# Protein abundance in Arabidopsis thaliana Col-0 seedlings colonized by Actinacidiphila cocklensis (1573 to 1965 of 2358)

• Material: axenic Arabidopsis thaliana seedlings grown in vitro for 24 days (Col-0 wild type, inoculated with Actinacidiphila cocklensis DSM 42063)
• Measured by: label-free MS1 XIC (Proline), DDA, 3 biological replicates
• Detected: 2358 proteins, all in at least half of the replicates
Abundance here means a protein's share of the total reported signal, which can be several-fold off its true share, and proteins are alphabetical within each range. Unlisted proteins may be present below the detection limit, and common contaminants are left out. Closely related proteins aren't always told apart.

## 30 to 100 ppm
gene	protein
AARE	Acylamino-acid-releasing enzyme
ACA4	Calcium-transporting ATPase 4, plasma membrane-type
ADF4	Actin-depolymerizing factor 4
AHB2	Anaerobic nitrite reductase AHB2
ALDH3I1	Aldehyde dehydrogenase family 3 member I1, chloroplastic
APP2	Aminopeptidase P2
At1g08110	Lactoylglutathione lyase
At1g15730	Cobalamin biosynthesis CobW-like protein
At1g62640	Beta-ketoacyl-[acyl-carrier-protein] synthase III, chloroplastic
At1g65220	ARM repeat superfamily protein
At2g25830	Probable transcriptional regulatory protein At2g25830
At2g42690	Phospholipase A1-IIdelta
At3g12080	GTP-binding family protein
At3g14220	GDSL esterase/lipase At3g14220
At3g19010	2-oxoglutarate (2OG) and Fe(II)-dependent oxygenase superfamily protein
At3g20790	NAD(P)-binding Rossmann-fold superfamily protein
At3g29185	Domain of unknown function (DUF3598)
At3g44620	protein tyrosine phosphatases
At3g53560	Tetratricopeptide repeat (TPR)-like superfamily protein
At3g56460	GroES-like zinc-binding alcohol dehydrogenase family protein
At4g01883	Polyketide cyclase / dehydrase and lipid transport protein
At4g13200	Uncharacterized protein At4g13200, chloroplastic
At4g17560	Large ribosomal subunit protein bL19cz
At4g22690	cytochrome P450, family 706, subfamily A, polypeptide 1
At4g28706	pfkB-like carbohydrate kinase family protein
At4g39150	DNAJ heat shock N-terminal domain-containing protein
At5g02160	unknown protein
At5g02940	Putative ion channel POLLUX-like 1
At5g11560	catalytics
At5g19140	Aluminium induced protein with YGL and LRDR motifs
At5g19860	Protein of unknown function, DUF538
At5g44320	Eukaryotic translation initiation factor 3 subunit 7 (eIF-3)
At5g47840	Adenylate kinase 2, chloroplastic
At5g53850	Probable bifunctional methylthioribulose-1-phosphate dehydratase/enolase-phosphatase E1
BGAL2	Beta-galactosidase 2
CAD5	Cinnamyl alcohol dehydrogenase 5
CBR1	NADH--cytochrome b5 reductase 1
CHI-B	Basic endochitinase B
CLB	Calcium-dependent lipid-binding protein
CML13	Probable calcium-binding protein CML13
CYS6	Cysteine proteinase inhibitor 6
DCD	Bifunctional D-cysteine desulfhydrase/1-aminocyclopropane-1-carboxylate deaminase, mitochondrial
EMB1027	Arginine--tRNA ligase, chloroplastic/mitochondrial
FAD-OXR	Berberine bridge enzyme-like 22
FD2	Ferredoxin-2, chloroplastic
G6PD5	Glucose-6-phosphate 1-dehydrogenase 5, cytoplasmic
GDPDL4	Glycerophosphodiester phosphodiesterase GDPDL4
GLPK	Glycerol kinase
GSTU16	Glutathione S-transferase U16
GSTU7	Glutathione S-transferase U7
HP30-1	Chloroplastic import inner membrane translocase subunit HP30-1
ISPD	2-C-methyl-D-erythritol 4-phosphate cytidylyltransferase, chloroplastic
MDAR4	Monodehydroascorbate reductase 4, peroxisomal
MSRB1	Peptide methionine sulfoxide reductase B1, chloroplastic
ndhI	NAD(P)H-quinone oxidoreductase subunit I, chloroplastic
NOP5-2	Probable nucleolar protein 5-2
OSM34	Osmotin-like protein OSM34
PAT	Bifunctional aspartate aminotransferase and glutamate/aspartate-prephenate aminotransferase
PATL3	Patellin-3
PATL4	Patellin-4
PCNA	Proliferating cellular nuclear antigen 1
PFK1	ATP-dependent 6-phosphofructokinase 1
PFP-ALPHA2	Pyrophosphate--fructose 6-phosphate 1-phosphotransferase subunit alpha 2
PGIP1	Polygalacturonase inhibitor 1
PGIP2	Polygalacturonase inhibitor 2
PNSL1	Photosynthetic NDH subunit of lumenal location 1, chloroplastic
PNSL4	Photosynthetic NDH subunit of lumenal location 4, chloroplastic
PPD3	PsbP domain-containing protein 3, chloroplastic
PYRB	Aspartate carbamoyltransferase, chloroplastic
PYRD	Riboflavin biosynthesis protein PYRD, chloroplastic
RH38	DEAD-box ATP-dependent RNA helicase 38
RIBA1	Bifunctional riboflavin biosynthesis protein RIBA 1, chloroplastic
RIBA3	Monofunctional riboflavin biosynthesis protein RIBA 3, chloroplastic
RPL31A	Large ribosomal subunit protein eL31z
RPN9A	26S proteasome non-ATPase regulatory subunit 13 homolog A
rpoA	DNA-directed RNA polymerase subunit alpha
RPP1A	Large ribosomal subunit protein P1w
RPS29A	Small ribosomal subunit protein uS14z/uS14y/uS14x
SBT1.8	Subtilisin-like protease SBT1.8
SCP2	Sterol carrier protein 2
SUR1	S-alkyl-thiohydroximate lyase SUR1
SYCO	Cysteine--tRNA ligase, chloroplastic/mitochondrial
TIC20-II	Protein TIC 20-II, chloroplastic
TMN8	Transmembrane 9 superfamily member 8
UBC35	Ubiquitin-conjugating enzyme E2 35
UVR8	Ultraviolet-B receptor UVR8
VHA-G1	V-type proton ATPase subunit G1
VLN4	Villin-4

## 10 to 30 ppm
symbol	protein_name
4CL1	4-coumarate--CoA ligase 1
AAE5	Probable acyl-activating enzyme 5, peroxisomal
AAE7	Acetate/butyrate--CoA ligase AAE7, peroxisomal
ABCI8	Iron-sulfur cluster assembly SufBD family protein ABCI8, chloroplastic
ACA11	Putative calcium-transporting ATPase 11, plasma membrane-type
ACP1	Acyl carrier protein 1, chloroplastic
AIG2LB	AIG2-like protein B
AKR2B	Ankyrin repeat domain-containing protein 2B
ALY2	THO complex subunit 4B
AMY3	Alpha-amylase 3, chloroplastic
ARD2	Acireductone dioxygenase 2
ARD3	Acireductone dioxygenase 3
ARL8A	ADP-ribosylation factor-like protein 8a
ASD1	Alpha-L-arabinofuranosidase 1
At1g02150	Pentatricopeptide repeat-containing protein At1g02150
At1g04430	Probable methyltransferase PMT8
At1g04850	ubiquitin-associated (UBA)/TS-N domain-containing protein
At1g07750	RmlC-like cupins superfamily protein
At1g10510	RNI-like superfamily protein
At1g11930	Predicted pyridoxal phosphate-dependent enzyme, YBL036C type
At1g12800	Nucleic acid-binding, OB-fold-like protein
At1g16350	Inosine-5'-monophosphate dehydrogenase 2
At1g16700	NADH dehydrogenase [ubiquinone] iron-sulfur protein 8-B, mitochondrial
At1g21440	Phosphoenolpyruvate carboxylase family protein
At1g22280	Probable protein phosphatase 2C 9
At1g22430	Alcohol dehydrogenase-like 1
At1g27020	unknown protein
At1g29660	GDSL esterase/lipase At1g29660
At1g44920	unknown protein
At1g50380	Prolyl oligopeptidase family protein
At1g50450	Saccharopine dehydrogenase
At1g52670	Single hybrid motif superfamily protein
At1g54290	Protein translation factor SUI1 homolog 2
At1g54500	Rubredoxin-like superfamily protein
At1g56110	homolog of nucleolar protein NOP56
At1g56580	Protein of unknown function, DUF538
At1g63610	unknown protein
At1g65560	Zinc-binding dehydrogenase family protein
At1g68590	Small ribosomal subunit protein cS23z
At1g75220	Sugar transporter ERD6-like 6
At1g76140	Prolyl oligopeptidase family protein
At1g77060	Carboxyvinyl-carboxyphosphonate phosphorylmutase, chloroplastic
At1g79010	NADH dehydrogenase [ubiquinone] iron-sulfur protein 8-A, mitochondrial
At2g03510	SPFH/Band 7/PHB domain-containing membrane-associated protein family
At2g05830	Methylthioribose-1-phosphate isomerase
At2g14610	Pathogenesis-related protein 1
At2g29290	Tropinone reductase homolog At2g29290
At2g33590	NAD(P)-binding Rossmann-fold superfamily protein
At2g35810	unknown protein
At2g35830	unknown protein
At2g43620	Endochitinase At2g43620
At2g47710	Adenine nucleotide alpha hydrolases-like superfamily protein
At3g07460	Protein of unknown function, DUF538
At3g15090	GroES-like zinc-binding alcohol dehydrogenase family protein
At3g15450	Aluminium induced protein with YGL and LRDR motifs
At3g24190	Protein kinase superfamily protein
At3g51000	alpha/beta-Hydrolases superfamily protein
At3g57050	Cystathionine beta-lyase, chloroplastic
At3g57890	Tubulin binding cofactor C domain-containing protein
At3g59980	Nucleic acid-binding, OB-fold-like protein
At3g62360	Carbohydrate-binding-like fold
At4g01037	Protein WHAT'S THIS FACTOR 1 homolog, chloroplastic
At4g02370	Protein of unknown function, DUF538
At4g11175	Translation initiation factor IF-1, chloroplastic
At4g13180	NAD(P)-binding Rossmann-fold superfamily protein
At4g13780	Methionine--tRNA ligase, cytoplasmic
At4g14100	Uncharacterized protein At4g14100
At4g14930	Survival protein SurE-like phosphatase/nucleotidase
At4g24930	Thylakoid lumenal 17.9 kDa protein, chloroplastic
At4g28740	FUNCTIONS IN: molecular_function unknown
At4g29590	S-adenosyl-L-methionine-dependent methyltransferases superfamily protein
At4g29670	Thioredoxin-like 2-2, chloroplastic
At4g29680	Alkaline-phosphatase-like family protein
At4g30310	FGGY family of carbohydrate kinase
At4g33360	NAD(P)-binding Rossmann-fold superfamily protein
At4g34730	Probable ribosome-binding factor A, chloroplastic
At4g37560	Acetamidase/Formamidase family protein
At5g04710	Zn-dependent exopeptidases superfamily protein
At5g05200	Uncharacterized aarF domain-containing protein kinase At5g05200, chloroplastic
At5g13360	Auxin-responsive GH3 family protein
At5g16450	Putative 4-hydroxy-4-methyl-2-oxoglutarate aldolase 2
At5g20140	SOUL heme-binding family protein
At5g20160	Ribosomal protein L7Ae/L30e/S12e/Gadd45 family protein
At5g23250	Succinate--CoA ligase [ADP-forming] subunit alpha-2, mitochondrial
At5g23890	LOCATED IN: mitochondrion, chloroplast thylakoid membrane, chloroplast, plastid, chloroplast envelope
At5g27450	Mevalonate kinase
At5g27560	Domain of unknown function (DUF1995)
At5g38520	alpha/beta-Hydrolases superfamily protein
At5g38830	Cysteine--tRNA ligase 2, cytoplasmic
At5g39410	Probable mitochondrial saccharopine dehydrogenase-like oxidoreductase At5g39410
At5g39590	TLD-domain containing nucleolar protein
At5g42100	Glucan endo-1,3-beta-glucosidase 10
At5g45020	Glutathione S-transferase family protein
At5g48960	HAD-superfamily hydrolase, subfamily IG, 5'-nucleotidase
At5g52970	Thylakoid lumenal 15.0 kDa protein 2, chloroplastic
At5g58090	Glucan endo-1,3-beta-glucosidase 6
At5g58490	NAD(P)-binding Rossmann-fold superfamily protein
At5g59250	D-xylose-proton symporter-like 3, chloroplastic
ATAB2	Protein TAB2 homolog, chloroplastic
ATP1	Probable pterin-4-alpha-carbinolamine dehydratase, chloroplastic
BAG7	BAG family molecular chaperone regulator 7
BETAB-AD	Beta-adaptin-like protein B
BGAL5	Beta-galactosidase 5
BGLU18	Beta-D-glucopyranosyl abscisate beta-glucosidase
BIG	Auxin transport protein BIG
BXL7	Probable beta-D-xylosidase 7
CAO	Signal recognition particle 43 kDa protein, chloroplastic
CAS1	Cycloartenol synthase
CDA1	Cytidine deaminase 1
CHI3	Probable chalcone--flavanone isomerase 3
CHLG	Chlorophyll synthase, chloroplastic
CITRX	Thioredoxin-like protein CITRX, chloroplastic
CKA2	Casein kinase II subunit alpha-2
CLC-A	Chloride channel protein CLC-a
CLO	110 kDa U5 small nuclear ribonucleoprotein component CLO
CML12	Calmodulin-like protein 12
COR47	Dehydrin COR47
CRRSP55	Cysteine-rich repeat secretory protein 55
CSN3	COP9 signalosome complex subunit 3
CTPA2	Carboxyl-terminal-processing peptidase 2, chloroplastic
CYC1-1	Cytochrome c1 1, heme protein, mitochondrial
CYP71B7	Cytochrome P450 71B7
CYP84A1	Cytochrome P450 84A1
CYP97A3	Protein LUTEIN DEFICIENT 5, chloroplastic
CYSD1	Bifunctional L-3-cyanoalanine synthase/cysteine synthase D1
CYTB5-E	Cytochrome b5 isoform E
D14	Strigolactone esterase D14
DCL	Protein DCL homolog, chloroplastic
DDI1	Protein DNA-DAMAGE INDUCIBLE 1
DES1	Bifunctional cystathionine gamma-lyase/cysteine synthase
DJ1D	Protein DJ-1 homolog D
DPE1	4-alpha-glucanotransferase DPE1, chloroplastic/amyloplastic
DPE2	4-alpha-glucanotransferase DPE2
DRG1	Developmentally-regulated G-protein 1
DRP3A	Dynamin-related protein 3A
DRP3B	Dynamin-related protein 3B
ECR	Very-long-chain enoyl-CoA reductase
ECT2	YTH domain-containing protein ECT2
EIF2A	Eukaryotic translation initiation factor 2 subunit alpha
EMB2247	Valine--tRNA ligase, chloroplastic/mitochondrial 2
EMB2369	Leucine--tRNA ligase, chloroplastic/mitochondrial
F3H	Naringenin,2-oxoglutarate 3-dioxygenase
FAD6	Omega-6 fatty acid desaturase, chloroplastic
FC2	Ferrochelatase-2, chloroplastic
FER3	Ferritin-3, chloroplastic
FKBP15-1	Peptidyl-prolyl cis-trans isomerase FKBP15-1
FKBP15-2	Peptidyl-prolyl cis-trans isomerase FKBP15-2
FKBP17-2	Peptidyl-prolyl cis-trans isomerase FKBP17-2, chloroplastic
FLA1	Fasciclin-like arabinogalactan protein 1
FLA2	Fasciclin-like arabinogalactan protein 2
FMT	Clustered mitochondria protein
FPS1	Farnesyl pyrophosphate synthase 1, mitochondrial
FSD2	Superoxide dismutase [Fe] 2, chloroplastic
FSD3	Superoxide dismutase [Fe] 3, chloroplastic
G6PD3	Glucose-6-phosphate 1-dehydrogenase 3, chloroplastic
G6PD6	Glucose-6-phosphate 1-dehydrogenase 6, cytoplasmic
GAD1	Glutamate decarboxylase 1
GAMMACA3	Gamma carbonic anhydrase 3, mitochondrial
GET3B	ATPase GET3B
GET3D	ATPase GET3D, chloroplastic
GGP3	Gamma-glutamyl peptidase 3
GGPPS1	Heterodimeric geranylgeranyl pyrophosphate synthase large subunit 1, chloroplastic
GLP4	Germin-like protein subfamily 2 member 1
GLTP1	Glycolipid transfer protein 1
GLUTRBP	Glutamyl-tRNA reductase-binding protein, chloroplastic
GLX2-2	Hydroxyacylglutathione hydrolase cytoplasmic
GLY3	Persulfide dioxygenase ETHE1 homolog, mitochondrial
GRXC5	Glutaredoxin-C5, chloroplastic
GRXS14	Monothiol glutaredoxin-S14, chloroplastic
GSDA	Guanosine deaminase
GSTU1	Glutathione S-transferase U1
GSTU13	Glutathione S-transferase U13
GUN4	Tetrapyrrole-binding protein, chloroplastic
HAT	Zinc finger BED domain-containing protein DAYSLEEPER
HEXO1	Beta-hexosaminidase 1
HIR2	Hypersensitive-induced response protein 2
HMGS	Hydroxymethylglutaryl-CoA synthase
HOP1	Hsp70-Hsp90 organizing protein 1
HP30-2	Chloroplastic import inner membrane translocase subunit HP30-2
HSK	Homoserine kinase
IMPL1	Phosphatase IMPL1, chloroplastic
INVE	Alkaline/neutral invertase E, chloroplastic
ISE2	DExH-box ATP-dependent RNA helicase DExH15 chloroplastic
JAL33	Jacalin-related lectin 33
KAT1	3-ketoacyl-CoA thiolase 1, peroxisomal
KCR1	Very-long-chain 3-oxoacyl-CoA reductase 1
KDSA1	2-dehydro-3-deoxyphosphooctonate aldolase 1
LA1	La protein 1
LACS9	Long chain acyl-CoA synthetase 9, chloroplastic
LGALDH	L-galactose dehydrogenase
LIL3.1	Light-harvesting complex-like protein 3 isotype 1, chloroplastic
LIL3.2	Light-harvesting complex-like protein 3 isotype 2, chloroplastic
LSMT-L	[Fructose-bisphosphate aldolase]-lysine N-methyltransferase, chloroplastic
MAGO	Protein mago nashi homolog
MCCA	Methylcrotonoyl-CoA carboxylase subunit alpha, mitochondrial
MCCB	Methylcrotonoyl-CoA carboxylase beta chain, mitochondrial
MDAR3	Monodehydroascorbate reductase 3
MENB	1,4-dihydroxy-2-naphthoyl-CoA synthase, peroxisomal
MIRO1	Mitochondrial Rho GTPase 1
MORF9	Multiple organellar RNA editing factor 9, chloroplastic
MPK11	Mitogen-activated protein kinase 11
MPK4	Mitogen-activated protein kinase 4
MRF3	MA3 DOMAIN-CONTAINING TRANSLATION REGULATORY FACTOR 3
MSI4	WD-40 repeat-containing protein MSI4
MSRB2	Peptide methionine sulfoxide reductase B2, chloroplastic
MTERF4	Transcription termination factor MTERF4, chloroplastic
NCA1	Protein NCA1
ndhJ	NAD(P)H-quinone oxidoreductase subunit J, chloroplastic
ndhK	NAD(P)H-quinone oxidoreductase subunit K, chloroplastic
NHL3	NDR1/HIN1-like protein 3
NRP2	NAP1-related protein 2
NSF	Vesicle-fusing ATPase
NTF2	Nuclear transport factor 2
NUDT20	Nudix hydrolase 20, chloroplastic
OEP163	Outer envelope pore protein 16-3, chloroplastic/mitochondrial
OEP24B	Outer envelope pore protein 24B, chloroplastic
OEP37	Outer envelope pore protein 37, chloroplastic
OST1A	Dolichyl-diphosphooligosaccharide--protein glycosyltransferase subunit 1A
OTU2	OVARIAN TUMOR DOMAIN-containing deubiquitinating enzyme 2
OVA2	Isoleucine--tRNA ligase, chloroplastic/mitochondrial
OVA5	Lysine--tRNA ligase, chloroplastic/mitochondrial
OVA7	Serine--tRNA ligase, chloroplastic/mitochondrial
PDIL5-2	Protein disulfide-isomerase 5-2
PDX2	Probable pyridoxal 5'-phosphate synthase subunit PDX2
PER27	Peroxidase 27
PER57	Peroxidase 57
PFK5	ATP-dependent 6-phosphofructokinase 5, chloroplastic
PFK7	ATP-dependent 6-phosphofructokinase 7
PHOS32	Universal stress protein PHOS32
PIP2-6	Probable aquaporin PIP2-6
PLSP1	Chloroplast processing peptidase
PMAT1	Phenolic glucoside malonyltransferase 1
PMD2	Peroxisomal and mitochondrial division factor 2
PNSB2	Photosynthetic NDH subunit of subcomplex B 2, chloroplastic
PNSL2	Photosynthetic NDH subunit of lumenal location 2, chloroplastic
PP2A1	Serine/threonine-protein phosphatase PP2A-1 catalytic subunit
PP2A3	Serine/threonine-protein phosphatase PP2A-3 catalytic subunit
PPI1	Proton pump-interactor 1
PSAO	Photosystem I subunit O
PSL5	Probable glucan 1,3-alpha-glucosidase
PTAC10	Protein PLASTID TRANSCRIPTIONALLY ACTIVE 10
PTAC5	Protein disulfide isomerase pTAC5, chloroplastic
PTP1	Protein-tyrosine-phosphatase PTP1
PU1	Pullulanase 1, chloroplastic
PVA11	Vesicle-associated protein 1-1
PYG7	Tetratricopeptide repeat domain-containing protein PYG7, chloroplastic
QCR7-1	Cytochrome b-c1 complex subunit 7-1, mitochondrial
QPT	Nicotinate-nucleotide pyrophosphorylase [carboxylating], chloroplastic
RABF2B	Ras-related protein RABF2b
RAD52-2	DNA repair RAD52-like protein 2, chloroplastic
RGP5	Probable UDP-arabinopyranose mutase 5
RH8	DEAD-box ATP-dependent RNA helicase 8
RHD3	Protein ROOT HAIR DEFECTIVE 3
RNJ	Ribonuclease J
RPN9B	26S proteasome non-ATPase regulatory subunit 13 homolog B
rpoB	DNA-directed RNA polymerase subunit beta
RPP1C	Large ribosomal subunit protein P1y
rps12-A	Small ribosomal subunit protein uS12cz/uS12cy
RPS17	Small ribosomal subunit protein uS17c
RPS21B	Small ribosomal subunit protein eS21z
RPS21C	Small ribosomal subunit protein eS21y
RZ1C	Glycine-rich RNA-binding protein RZ1C
SCPL42	Serine carboxypeptidase-like 42
SDH2-1	Succinate dehydrogenase [ubiquinone] iron-sulfur subunit 1, mitochondrial
SDH5	Succinate dehydrogenase subunit 5, mitochondrial
SDR	Tropinone reductase homolog At2g29360
SDRA	Short-chain dehydrogenase/reductase SDRA
SEC13B	Protein transport protein SEC13 homolog B
SKL1	Probable inactive shikimate kinase like 1, chloroplastic
SLY1	SEC1 family transport protein SLY1
SMT1	Cycloartenol-C-24-methyltransferase
SNF4	Sucrose nonfermenting 4-like protein
SOT12	Cytosolic sulfotransferase 12
SRP-54C	Signal recognition particle subunit SRP54 3
SSL4	Protein STRICTOSIDINE SYNTHASE-LIKE 4
STR10	Rhodanese-like domain-containing protein 10
STR11	Rhodanese-like domain-containing protein 11, chloroplastic
STR2	Thiosulfate/3-mercaptopyruvate sulfurtransferase 2
SUFE1	SufE-like protein 1, chloroplastic/mitochondrial
TH1	Thiamine biosynthetic bifunctional enzyme TH1, chloroplastic
THA2	Probable low-specificity L-threonine aldolase 2
TIF3K1	Eukaryotic translation initiation factor 3 subunit K
TOC34	Translocase of chloroplast 34, chloroplastic
TPC1	Two pore calcium channel protein 1
TPR2	Topless-related protein 2
TRN1	Transportin-1
TSA1	Tryptophan synthase alpha chain, chloroplastic
TWN2	Valine--tRNA ligase, mitochondrial 1
U2A'	U2 small nuclear ribonucleoprotein A'
UBC9	SUMO-conjugating enzyme UBC9
UBP13	Ubiquitin C-terminal hydrolase 13
UBP14	Ubiquitin carboxyl-terminal hydrolase 14
UCR1-1	Cytochrome b-c1 complex subunit Rieske-1, mitochondrial
UEV1C	Ubiquitin-conjugating enzyme E2 variant 1C
UGT78D1	Flavonol-3-O-rhamnosyltransferase
UGT78D2	Flavonol 3-O-glucosyltransferase
UGT84A3	UDP-glycosyltransferase 84A3
UGT85A1	UDP-glycosyltransferase 85A1
UMK3	UMP-CMP kinase 3
UPL2	E3 ubiquitin-protein ligase UPL2
VLN2	Villin-2
VPS26B	Vacuolar protein sorting-associated protein 26B
VTE1	Tocopherol cyclase, chloroplastic
XK2	Xylulose kinase 2
YKT61	VAMP-like protein YKT61